CDC42EP1, CDC42 effector protein 1 in Equus caballus

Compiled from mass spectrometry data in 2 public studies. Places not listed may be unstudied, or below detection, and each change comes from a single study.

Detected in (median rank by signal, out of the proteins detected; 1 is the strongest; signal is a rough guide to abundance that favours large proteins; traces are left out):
• myofibroblasts — #1200 of 3200 (1 study)
• deep digital flexor tendon — #2500 of 3900 (1 study)
• superficial digital flexor tendon — #2800 of 4600 (1 study)